# Arabidopsis thaliana TOPP2 Serine/threonine-protein phosphatase PP1 isozyme 2

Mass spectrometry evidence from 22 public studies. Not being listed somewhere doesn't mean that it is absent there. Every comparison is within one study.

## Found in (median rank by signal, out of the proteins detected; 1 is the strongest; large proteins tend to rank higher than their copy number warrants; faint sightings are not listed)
* cell suspension culture — rank 1300 of 4800 (1 study)
* cultured cells — rank 1700 of 5100 (2 studies, 1100 to 2300)
* leaf epidermis (Arabidopsis thaliana with Fusarium graminearum) — rank 1500 of 3600 (1 study)
* leaf epidermis — rank 1500 of 3700 (1 study)
* root — rank 2300 of 5700 (6 studies, 1200 to 2500)
* whole plant — rank 2100 of 4900 (3 studies, 1600 to 7000)
* leaf — rank 1800 of 3500 (2 studies, 1700 to 2000)
* shoot — rank 2800 of 6000 (3 studies, 2300 to 3200)
* seedling — rank 2900 of 5700 (6 studies, 1200 to 4400)
* seed — rank 3700 of 7800 (1 study)

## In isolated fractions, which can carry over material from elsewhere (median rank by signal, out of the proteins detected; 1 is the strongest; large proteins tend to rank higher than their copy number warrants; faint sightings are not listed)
* cell suspension culture, soluble fraction — rank 940 of 6000 (1 study)